## Myrianthic acid

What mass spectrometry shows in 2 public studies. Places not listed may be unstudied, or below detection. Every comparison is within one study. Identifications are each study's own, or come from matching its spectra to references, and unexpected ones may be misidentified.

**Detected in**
* fruit (Prunus armeniaca)  1 study

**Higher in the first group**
* 8 days vs 0 days of storage, water control [fruit of apricot cultivar Chuanzhihong stored at 25 °C]: 1.9-fold (n=3)
* infested gallery phloem vs adjacent uninfested phloem [phloem of green ash (Fraxinus pennsylvanica) trees infested by emerald ash borer, sampled in a natural forest]: 13-fold (n=4)